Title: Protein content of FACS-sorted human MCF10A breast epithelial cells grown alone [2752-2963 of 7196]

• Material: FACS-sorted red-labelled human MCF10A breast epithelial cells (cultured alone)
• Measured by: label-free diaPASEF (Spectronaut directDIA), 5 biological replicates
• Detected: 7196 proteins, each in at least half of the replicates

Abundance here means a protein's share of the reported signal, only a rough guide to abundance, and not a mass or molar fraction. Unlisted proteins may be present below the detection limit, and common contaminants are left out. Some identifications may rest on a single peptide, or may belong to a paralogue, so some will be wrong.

2752. BRD4  47 ppm
2753. MPHOSPH8  47 ppm
2754. CA12  47 ppm
2755. BAIAP2L1  47 ppm
2756. ZC3H11A  47 ppm
2757. FECH  47 ppm
2758. PARN  47 ppm
2759. XPO4  47 ppm
2760. NUCB2  47 ppm
2761. ITPR2  47 ppm
2762. LNPEP  47 ppm
2763. SQLE  47 ppm
2764. ST14  47 ppm
2765. HSPA2  47 ppm
2766. RPRD2  47 ppm
2767. CCDC127  47 ppm
2768. PCBD2  47 ppm
2769. ANKFY1  47 ppm
2770. TAB1  47 ppm
2771. INTS11  47 ppm
2772. ALDH1A3  47 ppm
2773. PURB  47 ppm
2774. NAB2  47 ppm
2775. MON2  47 ppm
2776. SLC27A3  47 ppm
2777. SCRN1  47 ppm
2778. NDUFB1  47 ppm
2779. MTHFS  47 ppm
2780. SLCO4A1  47 ppm
2781. LSM7  47 ppm
2782. CRNKL1  46 ppm
2783. RPP38  46 ppm
2784. TRIP12  46 ppm
2785. SYVN1  46 ppm
2786. ERC1  46 ppm
2787. LPCAT2  46 ppm
2788. PRKAG1  46 ppm
2789. NBAS  46 ppm
2790. VKORC1  46 ppm
2791. MAPK13  46 ppm
2792. AKR1B10  46 ppm
2793. NDUFAF7  46 ppm
2794. RBMS1  46 ppm
2795. ELMOD2  46 ppm
2796. EPS15  46 ppm
2797. NUDT16L1  46 ppm
2798. ABLIM1  46 ppm
2799. MRPL20  46 ppm
2800. CHCHD4  46 ppm
2801. PFDN6  46 ppm
2802. PAWR  46 ppm
2803. VPS25  46 ppm
2804. HLA-A  46 ppm
2805. MAP3K20  46 ppm
2806. PROSER2  46 ppm
2807. DIABLO  46 ppm
2808. FLOT1  46 ppm
2809. GBF1  46 ppm
2810. ABCB6  46 ppm
2811. ROCK1  46 ppm
2812. GSK3A  46 ppm
2813. SIL1  46 ppm
2814. CXorf38  46 ppm
2815. NEK9  46 ppm
2816. STX4  46 ppm
2817. RFC3  46 ppm
2818. MRPS12  46 ppm
2819. AGPAT3  46 ppm
2820. GTF3C3  46 ppm
2821. GCLM  45 ppm
2822. LRRC7  45 ppm
2823. STK10  45 ppm
2824. SUN2  45 ppm
2825. PIK3R1  45 ppm
2826. CMPK1  45 ppm
2827. CLASP2  45 ppm
2828. GLB1  45 ppm
2829. FMR1  45 ppm
2830. CLASP1  45 ppm
2831. OTUD4  45 ppm
2832. LMF2  45 ppm
2833. CHMP4B  45 ppm
2834. PPP2R5C  45 ppm
2835. EXOSC1  45 ppm
2836. SLC67A1  45 ppm
2837. ALG1  45 ppm
2838. RTKN  45 ppm
2839. CHD1L  45 ppm
2840. FASTKD5  45 ppm
2841. PHIP  45 ppm
2842. ABCB10  45 ppm
2843. RAB38  45 ppm
2844. STXBP2  45 ppm
2845. SIN3A  45 ppm
2846. MSI2  45 ppm
2847. PPM1B  44 ppm
2848. OPA3  44 ppm
2849. PPP4R3A  44 ppm
2850. ELMO3  44 ppm
2851. DDRGK1  44 ppm
2852. NVL  44 ppm
2853. NT5C2  44 ppm
2854. TMEM126A  44 ppm
2855. PKHD1  44 ppm
2856. TMTC3  44 ppm
2857. ENSA  44 ppm
2858. NIF3L1  44 ppm
2859. AGA  44 ppm
2860. HMGN4  44 ppm
2861. SNAP23  44 ppm
2862. NHSL3  44 ppm
2863. MPRIP  44 ppm
2864. BAG3  44 ppm
2865. SLC45A1  44 ppm
2866. MIX23  44 ppm
2867. SRA1  44 ppm
2868. SSU72  44 ppm
2869. AP1S1  44 ppm
2870. CFDP1  44 ppm
2871. ENOPH1  44 ppm
2872. AACS  44 ppm
2873. PPP2R5E  44 ppm
2874. TBL1XR1  44 ppm
2875. GALK1  44 ppm
2876. CHD8  44 ppm
2877. PSMB9  43 ppm
2878. ATG16L1  43 ppm
2879. PPP4C  43 ppm
2880. ZBTB16  43 ppm
2881. RP2  43 ppm
2882. PIGS  43 ppm
2883. RPS6KA1  43 ppm
2884. ABR  43 ppm
2885. MMTAG2  43 ppm
2886. CHLSN  43 ppm
2887. SAP30BP  43 ppm
2888. TNPO2  43 ppm
2889. DCAKD  43 ppm
2890. TAOK1  43 ppm
2891. XRCC4  43 ppm
2892. RRAGC  43 ppm
2893. PGGT1B  43 ppm
2894. ARHGAP18  43 ppm
2895. USP47  43 ppm
2896. HDDC2  43 ppm
2897. DDX49  43 ppm
2898. SDC4  43 ppm
2899. DDX12P/DDX11  43 ppm, detected in 4 of 5
2900. RABIF  43 ppm
2901. RTN4IP1  43 ppm
2902. OR2L3  43 ppm
2903. SLC39A8  43 ppm
2904. RPRD1A  43 ppm
2905. THOC5  43 ppm
2906. RBM15  43 ppm
2907. MAP7D1  43 ppm
2908. SMCHD1  42 ppm
2909. AGO2  42 ppm
2910. MVK  42 ppm
2911. GNS  42 ppm
2912. SPDL1  42 ppm, detected in 3 of 5
2913. HDGFL3  42 ppm
2914. PDPR  42 ppm
2915. RASA1  42 ppm
2916. RBMS2  42 ppm
2917. CDC42BPB  42 ppm
2918. SNX4  42 ppm
2919. GPAA1  42 ppm
2920. HS1BP3  42 ppm
2921. PIN4  42 ppm
2922. DUSP12  42 ppm
2923. CD14  42 ppm
2924. SEC24D  42 ppm
2925. SEH1L  42 ppm
2926. INPP1  42 ppm
2927. CLCN7  42 ppm
2928. WBP2  42 ppm
2929. TMEM192  42 ppm
2930. ANAPC5  42 ppm
2931. KIF15  42 ppm
2932. UQCC1  42 ppm
2933. TOP2A  42 ppm
2934. TBK1  42 ppm
2935. DHRS4L1  42 ppm
2936. M6PR  42 ppm
2937. NPC1  42 ppm
2938. DIAPH2  42 ppm
2939. DIDO1  42 ppm
2940. SDR16C5  42 ppm
2941. FLYWCH2  42 ppm
2942. SAMHD1  42 ppm
2943. NOM1  42 ppm
2944. PPP4R1  42 ppm
2945. PSTPIP2  41 ppm
2946. RBM33  41 ppm
2947. ZMAT2  41 ppm
2948. DPAGT1  41 ppm
2949. FEM1C  41 ppm, detected in 4 of 5
2950. FAM50A  41 ppm
2951. DBNL  41 ppm
2952. TIMM22  41 ppm
2953. STRN3  41 ppm
2954. LACTB  41 ppm
2955. GAK  41 ppm
2956. HLA-C  41 ppm
2957. FHOD1  41 ppm
2958. PDCD5  41 ppm
2959. CNOT6  41 ppm
2960. HIKESHI  41 ppm
2961. LRCH3  41 ppm
2962. CCDC93  41 ppm
2963. ABI2  41 ppm